ALOX5 Polyunsaturated fatty acid 5-lipoxygenase, Homo sapiens [P09917]

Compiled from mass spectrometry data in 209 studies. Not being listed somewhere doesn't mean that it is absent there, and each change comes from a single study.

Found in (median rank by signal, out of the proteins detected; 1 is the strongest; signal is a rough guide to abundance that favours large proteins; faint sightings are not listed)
- adipose tissue mast cells [rank 200 of 3000 (1 study)]
- neutrophils [rank 210 of 3100 (4 studies, 120 to 300)]
- blood neutrophils [rank 240 of 3500 (10 studies, middle half 190 to 260)]
- monocytes (Homo sapiens with Zika virus) [rank 220 of 2800 (1 study)]
- feces (microbial community with Homo sapiens) [rank 170 of 1600 (1 study)]
- skin mast cells [rank 260 of 2900 (1 study)]
- chronic lymphocytic leukemia cells [rank 370 of 3800 (3 studies, 190 to 530)]
- iPSC-derived microglia [rank 610 of 6500 (3 studies, 490 to 1700)]
- B cells [rank 530 of 4400 (2 studies, 220 to 850)]
- low-density neutrophils [rank 540 of 3200 (1 study)]
- intermediate monocytes [rank 620 of 4100 (1 study)]
- skin-derived mast cells [rank 630 of 4100 (1 study)]
- intervertebral disc (Homo sapiens with Mycobacterium tuberculosis) [rank 370 of 1400 (1 study)]
- pleura [rank 800 of 5500 (1 study)]
- bile duct [rank 870 of 4600 (1 study)]
- metastatic pancreatic ductal adenocarcinoma tumor [rank 1100 of 7000 (1 study)]
- vertebral bone marrow [rank 370 of 760 (1 study)]
- wound fluid [rank 400 of 750 (1 study)]
- naive B cells [rank 840 of 3300 (2 studies, 820 to 860)]
- pancreatic tumor [rank 1300 of 7600 (3 studies, 730 to 1900)]
- OCI-Ly1 cells [rank 1400 of 7900 (1 study)]
- lung [rank 1200 of 5800 (5 studies, 740 to 1700)]
- leukocytes [rank 480 of 880 (1 study)]
- bronchoalveolar lavage fluid [rank 950 of 3200 (2 studies, 820 to 1100)]
- saliva (microbial community with Homo sapiens) [rank 580 of 1100 (1 study)]
- peripheral blood mononuclear cells [rank 1300 of 5900 (5 studies, 450 to 2100)]
- gingival crevicular fluid (Homo sapiens with microbial community) [rank 910 of 2500 (1 study)]
- surgical drain fluid [rank 770 of 1700 (1 study)]
- Capan-2 cells [rank 1300 of 4900 (1 study)]
- melanoma [rank 1700 of 7300 (1 study)]
- intestinal organoid monolayers (Homo sapiens with microbial community) [rank 1700 of 6300 (1 study)]
- AsPC-1 cells [rank 1700 of 6700 (1 study)]
- iPSC-derived macrophages [rank 1800 of 7200 (2 studies, 1500 to 2200)]
- microglia [rank 1900 of 7200 (1 study)]
- monocyte-derived macrophages [rank 1700 of 5700 (7 studies, 1200 to 4100)]
- intervertebral disc [rank 840 of 1400 (1 study)]
- sonicate fluid [rank 1200 of 2700 (1 study)]
- pancreatic stroma [rank 1700 of 5300 (1 study)]
- monocytes [rank 1300 of 2900 (4 studies, 210 to 1400)]
- liver metastasis [rank 2000 of 7000 (1 study)]
- thyroid gland [rank 1500 of 4000 (1 study)]
- lung tumor [rank 1800 of 5700 (4 studies, 1000 to 2700)]
- drain fluid [rank 940 of 1500 (1 study)]
- synovial membrane [rank 2000 of 7000 (1 study)]
- pelvis [rank 1800 of 5400 (1 study)]
- thrombus [rank 1100 of 1800 (2 studies, 580 to 1600)]
- peripheral blood leukemia cells [rank 2000 of 5600 (3 studies, 1800 to 3500)]
- HPAF-II cells [rank 1900 of 4900 (1 study)]
- exocrine pancreas parenchyma [rank 2100 of 5900 (1 study)]
- urinary bladder [rank 1800 of 4600 (1 study)]
- JeKo-1 cells [rank 2000 of 5500 (1 study)]
- 3D bone model [rank 1600 of 3300 (1 study)]
- gastric tumor tissue immune cells [rank 1100 of 1600 (1 study)]
- monocyte-derived mature dendritic cells (Homo sapiens with Human alphaherpesvirus 2) [rank 1700 of 3900 (1 study)]
- carotid atherosclerotic plaque [rank 1800 of 4400 (1 study)]
- sperm [rank 2000 of 5000 (3 studies, 32 to 5800)]
- tear fluid [rank 1600 of 3200 (2 studies, 1100 to 2000)]
- temporal artery [rank 1800 of 4200 (1 study)]
- kidney [rank 1900 of 4600 (2 studies, 400 to 3400)]
- bone marrow plasma cells [rank 2000 of 4900 (2 studies, 1300 to 2600)]
- vertebra [rank 2100 of 5700 (1 study)]
- craniopharyngioma [rank 1700 of 3600 (1 study)]
- AML blasts [rank 2200 of 5800 (2 studies, 2100 to 2300)]
- OE33 cells [rank 1700 of 3700 (1 study)]
- peripheral blood AML blasts [rank 2100 of 5500 (1 study)]
- induced hepatocytes [rank 2200 of 5900 (1 study)]
- skull [rank 1900 of 4200 (2 studies, 1800 to 2000)]
- monocyte-derived mature dendritic cells (Homo sapiens with Human alphaherpesvirus 1) [rank 1900 of 3900 (1 study)]
- pancreatic tumor epithelium [rank 1700 of 3200 (1 study)]
- dental plaque (microbial community with Homo sapiens) [rank 1500 of 2500 (1 study)]
- thyroid [rank 1300 of 1900 (1 study)]
- carotid artery [rank 1400 of 2200 (1 study)]
- uterine fluid [rank 1500 of 2400 (1 study)]
- mature monocyte-derived dendritic cells (Homo sapiens with human herpesvirus 1) [rank 1900 of 3800 (1 study)]
- macrophages [rank 1900 of 3900 (1 study)]
- NCI-H292 cells [rank 1400 of 2000 (1 study)]
- tonsil [rank 2200 of 5000 (1 study)]
- head and neck squamous cell carcinoma tumor [rank 3100 of 9200 (1 study)]
- monocyte-derived mature dendritic cells [rank 2000 of 3900 (1 study)]
- occipital artery [rank 2100 of 4200 (1 study)]
- epithelium overlying fibroblastic foci [rank 1600 of 2500 (1 study)]
- nasal mucosa [rank 2000 of 4000 (1 study)]
- intestinal epithelial cell monolayers [rank 2400 of 5500 (1 study)]
- mature monocyte-derived dendritic cells [rank 2000 of 3800 (1 study)]
- high-grade glioma [rank 2200 of 4600 (1 study)]
- skull bone marrow [rank 2200 of 4300 (1 study)]
- circulating osteoprogenitor cells [rank 1800 of 2900 (1 study)]
- patient-derived tumoroids [rank 2700 of 6600 (1 study)]
- vertebra bone marrow [rank 2500 of 5400 (1 study)]
- RT-112 cells [rank 1800 of 2600 (1 study)]
- pancreas [rank 2800 of 6300 (2 studies, 2400 to 3100)]
- pelvis bone marrow [rank 2600 of 5500 (1 study)]
- breast tumor [rank 2900 of 6700 (1 study)]
- NALM-6 cells [rank 3300 of 8100 (1 study)]
- breast [rank 3000 of 6600 (2 studies, 2800 to 3200)]
- esophagus [rank 2900 of 5900 (2 studies, 2500 to 3200)]
- low-grade serous ovarian cancer cells [rank 2200 of 3400 (1 study)]
- pancreatic islets [rank 2900 of 5800 (2 studies, 2800 to 3000)]
- choroid plexus organoids [rank 3000 of 6300 (1 study)]
- cerebellum [rank 2300 of 3700 (2 studies)]
- Calu-3 cells (Homo sapiens with Severe acute respiratory syndrome coronavirus 2) [rank 3400 of 7500 (2 studies, 3300 to 3600)]
- placental villi [rank 2300 of 3200 (1 study)]
- T cells [rank 2500 of 4000 (1 study)]
- ovarian tumor [rank 3400 of 7300 (3 studies, 2300 to 4600)]
- SKM-1 cells [rank 3100 of 6000 (1 study)]
- urothelial cells (Homo sapiens with BK polyomavirus) [rank 3500 of 7500 (1 study)]
- MDA-MB-231 cells [rank 4000 of 9400 (1 study)]
- mobilized peripheral blood CD34+ cells [rank 3800 of 8300 (1 study)]
- HPAC cells [rank 3300 of 6100 (1 study)]
- Burkitt lymphoma tumor [rank 2900 of 4900 (1 study)]
- urothelial cells [rank 3700 of 7500 (1 study)]
- colorectal tumor [rank 3900 of 8000 (2 studies, 3700 to 4100)]
- Ramos cells [rank 3600 of 6800 (1 study)]
- acute myeloid leukemia cells [rank 2800 of 4300 (1 study)]
- granulosa cells [rank 3300 of 5700 (1 study)]
- colon [rank 2900 of 4400 (5 studies, 2500 to 3000)]
- colon organoids [rank 3800 of 7400 (1 study)]
- liver [rank 3000 of 4600 (3 studies, 770 to 3300)]
- colon mucosa [rank 3000 of 4600 (2 studies, 2900 to 3100)]
- exocrine pancreas [rank 3400 of 5800 (2 studies, 3300 to 3500)]
- CD34+ hematopoietic stem/progenitor cells [rank 3700 of 7000 (1 study)]
- transplanted colon organoids [rank 3700 of 6700 (1 study)]
- ovarian carcinoma [rank 3100 of 4400 (1 study)]
- thoracic aorta [rank 3900 of 6800 (1 study)]
- placenta barrier model [rank 3900 of 7000 (1 study)]
- glioblastoma [rank 4400 of 8300 (2 studies, 3700 to 5000)]
- leukemic stem/progenitor cells [rank 4400 of 7800 (1 study)]
- K562 cells [rank 4000 of 6600 (2 studies, 2800 to 5300)]
- adrenal gland [rank 3700 of 5600 (2 studies, 2500 to 4900)]
- renal proximal tubular epithelial cells [rank 4400 of 7500 (1 study)]
- U2OS cells [rank 4700 of 8700 (3 studies, 1700 to 6600)]
- SU.86.86 cells [rank 4600 of 7900 (1 study)]
- SW1990 cells [rank 4300 of 7000 (1 study)]
- renal proximal tubular epithelial cells (Homo sapiens with BK polyomavirus) [rank 4500 of 7500 (1 study)]
- jejunal mucosa [rank 4200 of 6400 (1 study)]
- colon goblet cells [rank 4500 of 6800 (1 study)]
- mammary xenograft tumor (Homo sapiens with Mus musculus) [rank 5100 of 8300 (1 study)]
- pancreatic neuroendocrine neoplasm [rank 4800 of 7000 (1 study)]
- NCI-H929 cells [rank 5400 of 8500 (1 study)]
- NCI-H660 cells [rank 6300 of 9500 (1 study)]
- D283 Med cells [rank 6400 of 9600 (1 study)]

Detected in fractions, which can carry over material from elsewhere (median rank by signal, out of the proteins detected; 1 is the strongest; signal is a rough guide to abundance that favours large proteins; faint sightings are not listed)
- P493-6 cells, membranes [rank 270 of 2700 (1 study)]
- neutrophils, cytosol [rank 200 of 1500 (1 study)]

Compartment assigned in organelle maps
- nucleus [NCI-H1568 cells]

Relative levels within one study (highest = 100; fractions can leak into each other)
- pancreas cancer cell lines 100, urinary tract cancer cells 60, biliary tract cancer cell lines 51, haematopoietic and lymphoid cancer cell lines 49, down to soft tissue cancer cell lines 20
- HCC1937 cells 100, HCC1187 cells 74, HCC70 cells 50, MCF7 cells 33, down to SK-BR-3 cells 16
- MDA-MB-468 cells 100, MDA-MB-231 cells 69, HCC1937 cells 49, HCC1599 cells 40, down to MDA-MB-453 cells 23
- Kupffer cells 100
- SKM-1 cells 100, KG-1 cells 26
- 380 cells 100, TMD5 cells 84, COG-LL-356h cells 76, MN-60 cells 66, down to MOLT-3 cells 3
- stromal vascular fraction 100
- AsPC-1 cells 100, HPAC cells 30, SW1990 cells 14, Panc 10.05 cells 1

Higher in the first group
- colon mucosa from surgical resections of humans; inflamed Crohn's disease vs non-IBD control: 1.9-fold (n=8)
- differentiated epithelial cells of human colon organoids grown in vitro vs stem cells of human colon organoids grown in vitro; differentiated cells vs stem cells: 2.1-fold (n=3)
- cultured human cells (FamC set); Torin vs DMSO: 1.3-fold (n=4)
- frontal cortex tissue homogenates from human donors; cerebral amyloid angiopathy vs non-demented controls (Braak 0-3): 3.3-fold (n=5)
- CD34-positive hematopoietic stem cells from mobilized peripheral blood of healthy donors, expanded in vitro; 14 days on 2D polystyrene vs day 0: 3-fold (n=4)
- CD34-positive hematopoietic stem cells from mobilized peripheral blood of healthy donors, expanded in vitro; 14 days on 3D PDMS scaffolds vs day 0: 2.3-fold (n=4)
- induced hepatocytes differentiated from human iPSCs in culture vs human induced pluripotent stem cells; induced hepatocytes vs iPSCs, both control: quantified only in iHep control (n=5)
- infrarenal abdominal aorta tissue from human adults; aneurysm tissue without thrombus vs control aorta: 8.1-fold (n=5)
- human induced pluripotent stem cells differentiated into keratinocytes in culture; day 17 of differentiation vs day 0: 12-fold (n=5)
- human jejunal enteroids derived from adult stem cells; apical-out suspension culture vs Matrigel culture, both in differentiation medium for 6 days: 3.6-fold (n=4)
- human K562 chronic myeloid leukemia cells and their imatinib-resistant derivative ImR; imatinib vs untreated in K562: 1.5-fold (n=4)
- formalin-fixed paraffin-embedded liver tissue from patients with hepatocellular carcinoma; lymphocyte-rich hepatocellular carcinoma vs adjacent normal tissue: 2.7-fold (n=13)
- in vitro polarized macrophages derived from blood monocytes of healthy donors; M1 polarization (LPS + IFN-gamma) vs M2 polarization (IL-4 + IL-13): 5.2-fold (n=3)
- primary human monocyte-derived macrophages differentiated in vitro from blood CD14+ monocytes; M2c (M-CSF, then IL-10) vs M1 (GM-CSF, then LPS and IFN-γ): 3.7-fold (n=4)
- monocyte-derived myeloid cells from healthy human blood donors; CAF-induced MDSC vs immature dendritic cells: 8.8-fold (n=3)
- skin biopsies of human volunteers; skin incision vs contralateral non-incised skin: 7-fold (n=21)
- full-thickness skin biopsies from leg wounds of healthy older adults; 2 days after wounding vs 1 day after wounding: 2-fold (n=14)
- full-thickness skin biopsies from leg wounds of healthy older adults; 7 days after wounding vs 1 day after wounding: 1.6-fold (n=14)
- sonicate fluid from arthroplasty components removed at revision surgery from people; periprosthetic joint infection vs non-infectious arthroplasty failure: 4.9-fold (n=24)
- undifferentiated human THP-1 monocytic cells; 20 nm ammonium gold nanoparticles (15 µg/mL, 24 h) vs untreated: 2.9-fold (n=3)
- human naive pluripotent stem cells differentiated in 2D culture toward trophectoderm; 2% DMSO vs N2B27 medium without DMSO: 4.4-fold
- trophoblast organoids derived from human trophoblast stem cells; BAP1 overexpression vs control: 1.7-fold (n=3)
- human U251 glioblastoma cells under continuous temozolomide treatment; temozolomide for 3 days vs untreated: 1.7-fold (n=5)
- human U2OS osteosarcoma cells; Nutlin-3a (24 h) vs DMSO, in RFX7 knock-out cells: 2.4-fold (n=10)

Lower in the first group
- adrenal gland tissue from children; adrenocortical tumour vs normal adrenal tissue: 1.9-fold (n=32)
- primary B cells isolated from human peripheral blood and cultured; EBV infection (2 days) vs uninfected: 2.2-fold (n=3)
- primary B cells isolated from human peripheral blood and cultured; EBV infection (4 days) vs uninfected: 6.1-fold (n=3)
- primary B cells isolated from human peripheral blood and cultured; EBV infection (7 days) vs uninfected: 7-fold (n=3)
- primary B cells isolated from human peripheral blood and cultured; EBV infection (14 days) vs uninfected: 6.9-fold (n=3)
- primary B cells isolated from human peripheral blood and cultured; EBV infection (28 days) vs uninfected: 7.9-fold (n=3)
- primary chronic lymphocytic leukemia B cells from peripheral blood of patients, cultured ex vivo; 48 h after BCR stimulation vs before stimulation: 1.8-fold (n=6)
- primary chronic lymphocytic leukemia B cells from peripheral blood of patients, cultured ex vivo; 96 h after BCR stimulation vs before stimulation: 3.1-fold (n=6)
- human EW-1 Ewing sarcoma cells with doxycycline-inducible EWSR1-FLI1 shRNA; doxycycline-induced EWSR1-FLI1 knockdown vs untreated: 1.5-fold (n=3)
- human EW-7 Ewing sarcoma cells with doxycycline-inducible EWSR1-FLI1 shRNA; doxycycline-induced EWSR1-FLI1 knockdown vs untreated: 1.6-fold (n=3)
- laser-microdissected epithelial cells from human fallopian tube lesions and high-grade serous carcinoma; STIL vs FOXJ1-negative epithelium: 2.4-fold (n=8)
- human K562 chronic myeloid leukemia cells and their imatinib-resistant derivative ImR; imatinib-resistant ImR vs parental K562, both drug-free: 1.8-fold (n=4)
- fresh-frozen tumour tissue from patients with liver or bile duct cancers; hepatocellular carcinoma vs intrahepatic cholangiocarcinoma on normal liver: 6.5-fold (n=6)
- early-stage non-small cell lung cancer tumours; large cell neuroendocrine carcinoma vs adenocarcinoma: 1.4-fold (n=10)
- laser-microdissected cells from FFPE lymph node tissue of a patient with composite lymphoma; classical Hodgkin lymphoma cells vs germinal centre B cells: 3.6-fold (n=4, technical repeats)
- laser-microdissected cells from FFPE lymph node tissue of a patient with composite lymphoma; classical Hodgkin lymphoma cells vs small lymphocytic lymphoma cells: 3.7-fold (n=4, technical repeats)
- monocyte-derived myeloid cells from healthy human blood donors vs monocytes from healthy human blood donors; M1 macrophages vs monocytes: 14-fold (n=3)
- monocyte-derived myeloid cells from healthy human blood donors vs monocytes from healthy human blood donors; M2 macrophages vs monocytes: 17-fold (n=3)
- human MHH-ES-1 Ewing sarcoma cells with doxycycline-inducible EWSR1-FLI1 shRNA; doxycycline-induced EWSR1-FLI1 knockdown vs untreated: 1.9-fold (n=3)
- surface proteins of human monocyte-derived macrophages differentiated in culture from CD14+ blood monocytes; interleukin-4 (M2a polarisation) vs M-CSF-only control: 4.3-fold (n=2)
- human RD-ES Ewing sarcoma cells with doxycycline-inducible EWSR1-FLI1 shRNA; doxycycline-induced EWSR1-FLI1 knockdown vs untreated: 1.6-fold (n=3)

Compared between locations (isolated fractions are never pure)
- archival FFPE triple-negative breast cancer tissue, laser-microdissected cellular neighborhoods; immune-enriched vs tumor-enriched cellular neighborhood: quantified only in immune-enriched (n=4)
- Homo sapiens CD4+ T cells; nucleus vs cytosol, resting cells: 4-fold lower (n=3)
- Homo sapiens CD4+ T cells; membrane/organelle fraction vs cytosol, resting cells: 2.3-fold lower (n=3)
- Homo sapiens; CD8+ T cells vs B cells: quantified only in B cells (n=4)
- cortical brain tissue of healthy adult humans; isolated cerebral vessels vs bulk cortical tissue: 5.9-fold higher (n=4)
- laser-microdissected epithelial cells from human fallopian tube lesions and high-grade serous carcinoma; FOXJ1-positive vs FOXJ1-negative epithelium: 2-fold lower (n=25)
- Homo sapiens; low-density vs normal-density neutrophils, both from G-CSF-treated donors: 2.4-fold lower (n=6)
- Homo sapiens; low-density vs normal-density neutrophils, both after surgery: 2.1-fold lower (n=4)